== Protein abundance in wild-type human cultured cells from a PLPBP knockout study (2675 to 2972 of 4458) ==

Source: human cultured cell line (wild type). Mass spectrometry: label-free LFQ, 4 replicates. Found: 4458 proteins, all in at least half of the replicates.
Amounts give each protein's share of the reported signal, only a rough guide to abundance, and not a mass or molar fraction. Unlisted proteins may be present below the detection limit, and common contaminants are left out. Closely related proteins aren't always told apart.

gene_name,protein,abundance (ppm)
NDUFB5,"NADH dehydrogenase [ubiquinone] 1 beta subcomplex subunit 5, mitochondrial",30
CDC23,Cell division cycle protein 23 homolog,30
CMAS,N-acylneuraminate cytidylyltransferase,30
GTF3C3,General transcription factor 3C polypeptide 3,30
TDRKH,Tudor and KH domain-containing protein,30
QTRT1,Queuine tRNA-ribosyltransferase catalytic subunit 1,30
WASF1,Actin-binding protein WASF1,30
HIRIP3,HIRA-interacting protein 3,30
GRIPAP1,GRIP1-associated protein 1,29
LCMT1,Leucine carboxyl methyltransferase 1,29
ANLN,Anillin,29
ANAPC5,Anaphase-promoting complex subunit 5,29
IRAK1,Interleukin-1 receptor-associated kinase 1,29
INTS3,Integrator complex subunit 3,29
HSDL1,Inactive hydroxysteroid dehydrogenase-like protein 1,29
UBE3C,Ubiquitin-protein ligase E3C,29
PRPF38A,Pre-mRNA-splicing factor 38A,29
SDF2,Stromal cell-derived factor 2,29
BABAM2,BRISC and BRCA1-A complex member 2,29
CMBL,Carboxymethylenebutenolidase homolog,29
LYPLA2,Acyl-protein thioesterase 2,29
NUDT11/NUDT10,Diphosphoinositol polyphosphate phosphohydrolase 3-beta,29
CDK6,Cyclin-dependent kinase 6,29
CTSC,Dipeptidyl peptidase 1,29
EMC8,ER membrane protein complex subunit 8,29
AFG2A,ATPase family gene 2 protein homolog A,29
GIT1,ARF GTPase-activating protein GIT1,29
GNL1,Guanine nucleotide-binding protein-like 1,29
MAIP1,"m-AAA protease-interacting protein 1, mitochondrial",29
MAPT,Microtubule-associated protein,29
ACOT2,"Acyl-coenzyme A thioesterase 2, mitochondrial",29
PI4K2A,Phosphatidylinositol 4-kinase type 2-alpha,29
CADM1,Cell adhesion molecule 1,29
PRPF38B,Pre-mRNA-splicing factor 38B,29
HECTD4,Probable E3 ubiquitin-protein ligase HECTD4,29
BRD2,Bromodomain-containing protein 2,29
UBE3A,Ubiquitin-protein ligase E3A,29
BAIAP2L1,BAR/IMD domain-containing adapter protein 2-like 1,29
HOOK3,Protein Hook homolog 3,29
BNIP1,Vesicle transport protein SEC20,29
DVL2,Segment polarity protein dishevelled homolog DVL-2,29
DACH1,Dachshund homolog 1,28
MAPK9,Mitogen-activated protein kinase 9,28
COG6,Conserved oligomeric Golgi complex subunit 6,28
CA8,Carbonic anhydrase-related protein,28
RABGGTA,Geranylgeranyl transferase type-2 subunit alpha,28
HMGCL,"Hydroxymethylglutaryl-CoA lyase, mitochondrial",28
MLLT11,Protein AF1q,28
GTSE1,G2 and S phase-expressed protein 1,28
EXOSC7,Exosome complex component RRP42,28
HS1BP3,HCLS1-binding protein 3,28
QSOX2,Sulfhydryl oxidase 2,28
RBM22,Pre-mRNA-splicing factor RBM22,28
MAPKAPK2,MAP kinase-activated protein kinase 2,28
THEM6,Protein THEM6,28
DKFZp686O15119,glutaminase,28
COX11,"Cytochrome c oxidase assembly protein COX11, mitochondrial",28
MRPS6,Small ribosomal subunit protein bS6m,28
HINT3,Adenosine 5'-monophosphoramidase HINT3,28
COPS9,COP9 signalosome complex subunit 9,28
RDH13,Retinol dehydrogenase 13,28
CMSS1,Protein CMSS1,28
ELMO2,Engulfment and cell motility protein 2,28
SH3BGRL,Adapter SH3BGRL,28
LAGE3,EKC/KEOPS complex subunit LAGE3,28
YIF1B,Protein YIF1B,28
METTL16,RNA N(6)-adenosine-methyltransferase METTL16,28
TEX10,Testis-expressed protein 10,28
FUCA2,Plasma alpha-L-fucosidase,28
MAN2A1,Alpha-mannosidase 2,28
ABI2,Abl interactor 2,28
KIF3A,Kinesin-like protein KIF3A,28
INTS7,Integrator complex subunit 7,27
MICU2,"Calcium uptake protein 2, mitochondrial",27
ASRGL1,Isoaspartyl peptidase/L-asparaginase,27
PRKCA,Protein kinase C alpha type,27
EXOC1,Exocyst complex component 1,27
CCDC12,Coiled-coil domain-containing protein 12,27
SPCS1,Signal peptidase complex subunit 1,27
RALA,Ras-related protein Ral-A,27
ABHD11,sn-1-specific diacylglycerol lipase ABHD11,27
FADS1,Acyl-CoA (8-3)-desaturase,27
PPIL2,RING-type E3 ubiquitin-protein ligase PPIL2,27
MPC1,Mitochondrial pyruvate carrier 1,27
HAUS6,HAUS augmin-like complex subunit 6,27
SMAD5,Mothers against decapentaplegic homolog 5,27
CLGN,Calmegin,27
ASCC2,Activating signal cointegrator 1 complex subunit 2,27
RALY,RNA-binding protein Raly,27
RIOK1,Serine/threonine-protein kinase RIO1,27
RNF214,RING finger protein 214,27
GFUS,GDP-L-fucose synthase,27
EARS2,"Nondiscriminating glutamyl-tRNA synthetase EARS2, mitochondrial",27
CLIP1,CAP-Gly domain-containing linker protein 1,27
SCO2,"Protein SCO2 homolog, mitochondrial",27
MMAB,Corrinoid adenosyltransferase MMAB,27
RNASET2,Ribonuclease T2,27
ERGIC2,Endoplasmic reticulum-Golgi intermediate compartment protein 2,27
HDDC3,"Guanosine-3',5'-bis(diphosphate) 3'-pyrophosphohydrolase MESH1",27
PDCD2L,Programmed cell death protein 2-like,27
LSM12,Protein LSM12,27
STEEP1,STING ER exit protein,27
CBX1,Chromobox protein homolog 1,27
PRTFDC1,Phosphoribosyltransferase domain-containing protein 1,27
TM9SF4,Transmembrane 9 superfamily member 4,27
GEMIN6,Gem-associated protein 6,27
NAGK,N-acetyl-D-glucosamine kinase,27
NIT1,Deaminated glutathione amidase,27
ASDURF,ASNSD1 upstream open reading frame protein,27
ATP6V0A1,V-type proton ATPase 116 kDa subunit a 1,27
RBM33,RNA-binding protein 33,27
MICOS13,MICOS complex subunit MIC13,27
KIF15,Kinesin-like protein KIF15,27
INTS14,Integrator complex subunit 14,26
CCDC93,Coiled-coil domain-containing protein 93,26
BASP1,Brain acid soluble protein 1,26
MED15,Mediator of RNA polymerase II transcription subunit 15,26
PAIP1,Polyadenylate-binding protein-interacting protein 1,26
SLC7A1/SLC7A2,High affinity cationic amino acid transporter 1,26
RETREG3,Reticulophagy regulator 3,26
VAMP2,Vesicle-associated membrane protein 2,26
TOMM6,Mitochondrial import receptor subunit TOM6 homolog,26
EXD2,Exonuclease 3'-5' domain-containing protein 2,26
CMC1,COX assembly mitochondrial protein homolog,26
SARM1,NAD(+) hydrolase SARM1,26
TJP2,Tight junction protein 2,26
LYAR,Cell growth-regulating nucleolar protein,26
ARPC1B,Actin-related protein 2/3 complex subunit 1B,26
POLR2D,DNA-directed RNA polymerase II subunit RPB4,26
NGLY1,Peptide-N(4)-(N-acetyl-beta-glucosaminyl)asparagine amidase,26
TBC1D10B,TBC1 domain family member 10B,26
NTMT1,N-terminal Xaa-Pro-Lys N-methyltransferase 1,26
MRPL10,Large ribosomal subunit protein uL10m,26
UBE2Q1,Ubiquitin-conjugating enzyme E2 Q1,26
NDUFB1,NADH dehydrogenase [ubiquinone] 1 beta subcomplex subunit 1,26
CCS,Copper chaperone for superoxide dismutase,26
MFAP1,Microfibrillar-associated protein 1,26
GNL3,Guanine nucleotide-binding protein-like 3,26
ATP6AP2,Renin receptor,26
B7Z481,"cDNA FLJ54018, highly similar to PDZ and LIM domain protein 5",26
CAMK2D,Calcium/calmodulin-dependent protein kinase type II subunit delta,26
FAM91A1,Protein FAM91A1,26
GINS1,DNA replication complex GINS protein PSF1,26
MVD,Diphosphomevalonate decarboxylase,26
FUNDC2,FUN14 domain-containing protein 2,26
SSNA1,Microtubule nucleation factor SSNA1,26
HSPE1-MOB4,"10 kDa heat shock protein, mitochondrial",26
POLR3C,DNA-directed RNA polymerase III subunit RPC3,26
MRPL20,Large ribosomal subunit protein bL20m,26
STX18,Syntaxin-18,26
GALE,UDP-glucose 4-epimerase,26
HGH1,Protein HGH1 homolog,26
DLGAP5,Disks large-associated protein 5,26
LLGL1,Lethal(2) giant larvae protein homolog 1,26
MRPL52,Large ribosomal subunit protein mL52,26
TRUB1,Pseudouridylate synthase TRUB1,26
SUMO2,Small ubiquitin-related modifier 2,26
AKAP9,A-kinase anchor protein 9,26
GALM,Galactose mutarotase,26
FLOT1,Flotillin-1,26
PAK4,Serine/threonine-protein kinase PAK 4,26
PIGK,GPI-anchor transamidase,26
EXOSC5,Exosome complex component RRP46,26
BACC1,BPTF-associated chromatin complex component 1,26
MAGED1,Melanoma-associated antigen D1,26
COQ5,"2-methoxy-6-polyprenyl-1,4-benzoquinol methylase, mitochondrial",26
USP11,Ubiquitin carboxyl-terminal hydrolase 11,26
GALNT7,N-acetylgalactosaminyltransferase 7,26
WASL,Actin nucleation-promoting factor WASL,26
TMEM126A,Transmembrane protein 126A,25
RNASEH2B,Ribonuclease H2 subunit B,25
UBE2H,Ubiquitin-conjugating enzyme E2 H,25
PURA,Transcriptional activator protein Pur-alpha,25
DHX40,Probable ATP-dependent RNA helicase DHX40,25
SEC62,Translocation protein SEC62,25
FHOD1,FH1/FH2 domain-containing protein 1,25
POLR2C,DNA-directed RNA polymerase II subunit RPB3,25
TPRKB,EKC/KEOPS complex subunit TPRKB,25
SHOC2,Leucine-rich repeat protein SHOC-2,25
SORT1,Sortilin,25
COA7,Cytochrome c oxidase assembly factor 7,25
COG2,Conserved oligomeric Golgi complex subunit 2,25
THADA,tRNA (32-2'-O)-methyltransferase regulator THADA,25
NOL11,Nucleolar protein 11,25
MAP4K5,Mitogen-activated protein kinase kinase kinase kinase 5,25
CNOT2,CCR4-NOT transcription complex subunit 2,25
ALG1,Chitobiosyldiphosphodolichol beta-mannosyltransferase,25
FASTKD2,"FAST kinase domain-containing protein 2, mitochondrial",25
CNOT7,CCR4-NOT transcription complex subunit 7,25
EIF2D,Eukaryotic translation initiation factor 2D,25
PDIA5,Protein disulfide-isomerase A5,25
TRMT6,tRNA (adenine(58)-N(1))-methyltransferase non-catalytic subunit TRM6,25
PRKCI,Protein kinase C iota type,25
POLR3F,DNA-directed RNA polymerase III subunit RPC6,25
UNC119B,Protein unc-119 homolog B,25
PRR14L,Protein PRR14L,25
INPPL1,"Phosphatidylinositol 3,4,5-trisphosphate 5-phosphatase 2",25
CAMK1,Calcium/calmodulin-dependent protein kinase type 1,25
ITGA2,Integrin alpha-2,25
NUP107,Nuclear pore complex protein Nup107,25
TRAPPC4,Trafficking protein particle complex subunit 4,25
SPG21,Maspardin,25
CCZ1/CCZ1B,Vacuolar fusion protein CCZ1 homolog,25
FAM114A2,Protein FAM114A2,25
PPM1B,Protein phosphatase 1B,25
AK6,Adenylate kinase isoenzyme 6,25
PAK1,Serine/threonine-protein kinase PAK 1,25
GGPS1,Geranylgeranyl pyrophosphate synthase,25
STAT5B,Signal transducer and activator of transcription 5B,25
ZC3HC1,Zinc finger C3HC-type protein 1,25
APP,Amyloid-beta precursor protein,25
PSMD9,26S proteasome non-ATPase regulatory subunit 9,25
DCTN6,Dynactin subunit 6,25
CRYZL1,Quinone oxidoreductase-like protein 1,25
NAF1,H/ACA ribonucleoprotein complex non-core subunit NAF1,24
MMTAG2,Multiple myeloma tumor-associated protein 2,24
HIF1AN,Hypoxia-inducible factor 1-alpha inhibitor,24
BOLA3,BolA-like protein 3,24
SBF1,Myotubularin-related protein 5,24
DIMT1,Dimethyladenosine transferase,24
PTPN23,Tyrosine-protein phosphatase non-receptor type 23,24
ACP2,Lysosomal acid phosphatase,24
MAP7D3,MAP7 domain-containing protein 3,24
TRAPPC12,Trafficking protein particle complex subunit 12,24
CHURC1-FNTB,Protein farnesyltransferase subunit beta,24
DHRS4,Dehydrogenase/reductase SDR family member 4,24
CTSL,Procathepsin L,24
PDLIM7,PDZ and LIM domain protein 7,24
RRM2B,Ribonucleoside-diphosphate reductase subunit M2 B,24
TRAM1,Translocating chain-associated membrane protein 1,24
PANK4,4'-phosphopantetheine phosphatase,24
HARS2,"Histidine--tRNA ligase, mitochondrial",24
RRP1B,Ribosomal RNA processing protein 1 homolog B,24
MIEN1,Migration and invasion enhancer 1,24
PTBP2,Polypyrimidine tract-binding protein 2,24
LUC7L,Putative RNA-binding protein Luc7-like 1,24
GLTP,Glycolipid transfer protein,24
NF1,Neurofibromin,24
GPN1,GPN-loop GTPase 1,24
MRPL42,Large ribosomal subunit protein mL42,24
PODXL,Podocalyxin,24
SDR39U1,Epimerase family protein SDR39U1,24
FOCAD,Focadhesin,24
UBE2R2,Ubiquitin-conjugating enzyme E2 R2,24
LIMD1,LIM domain-containing protein 1,24
SCARB1,Scavenger receptor class B member 1,24
OTUD6B,Deubiquitinase OTUD6B,24
PARVA,Alpha-parvin,24
SULT1A1,Sulfotransferase 1A1,24
C8orf33,UPF0488 protein C8orf33,24
FXR2,RNA-binding protein FXR2,24
ACYP1,Acylphosphatase-1,24
COG4,Conserved oligomeric Golgi complex subunit 4,24
MAP2K6,Dual specificity mitogen-activated protein kinase kinase 6,24
FLYWCH2,FLYWCH family member 2,24
CNOT3,CCR4-NOT transcription complex subunit 3,24
EXOSC8,Exosome complex component RRP43,24
SETD1A,Histone-lysine N-methyltransferase SETD1A,24
WASF2,Actin-binding protein WASF2,24
GOLM1,Golgi membrane protein 1,23
B4DSD0,Peroxisomal multifunctional enzyme type 2,23
YTHDF1,YTH domain-containing family protein 1,23
SCRN3,Secernin-3,23
B4GAT1,"Beta-1,4-glucuronyltransferase 1",23
NUDT15,Nucleotide triphosphate diphosphatase NUDT15,23
FNBP1,Formin-binding protein 1,23
DCTD,Deoxycytidylate deaminase,23
ME1,NADP-dependent malic enzyme,23
ADRM1,Proteasomal ubiquitin receptor ADRM1,23
GAK,Cyclin-G-associated kinase,23
COG5,Conserved oligomeric Golgi complex subunit 5,23
ATXN2,Ataxin-2,23
SYNJ2BP,Synaptojanin-2-binding protein,23
VTI1A,Vesicle transport through interaction with t-SNAREs homolog 1A,23
ATG5,Autophagy protein 5,23
ITSN1,Intersectin-1,23
ARFGAP2,ADP-ribosylation factor GTPase-activating protein 2,23
SETD7,Histone-lysine N-methyltransferase SETD7,23
TTC5,Tetratricopeptide repeat protein 5,23
TAOK1,Serine/threonine-protein kinase TAO1,23
ATG7,Ubiquitin-like modifier-activating enzyme ATG7,23
SCAF8,SR-related and CTD-associated factor 8,23
WDR6,tRNA (34-2'-O)-methyltransferase regulator WDR6,23
TRMT61A,tRNA (adenine(58)-N(1))-methyltransferase catalytic subunit TRMT61A,23
BPHL,Serine hydrolase BPHL,23
BCAT1,"Branched-chain-amino-acid aminotransferase, cytosolic",23
GPT2,Alanine aminotransferase 2,23
MICU1,"Calcium uptake protein 1, mitochondrial",23
HAUS5,HAUS augmin-like complex subunit 5,23
USP48,Ubiquitin carboxyl-terminal hydrolase 48,23
CCNA2,Cyclin-A2,23
SNAP23,Synaptosomal-associated protein 23,23
CDC20,Cell division cycle protein 20 homolog,23
XPO4,Exportin-4,23
MACROD1,ADP-ribose glycohydrolase MACROD1,23
RPTOR,Regulatory-associated protein of mTOR,23
CDC42BPB,Serine/threonine-protein kinase MRCK beta,23
CASP6,Caspase-6,23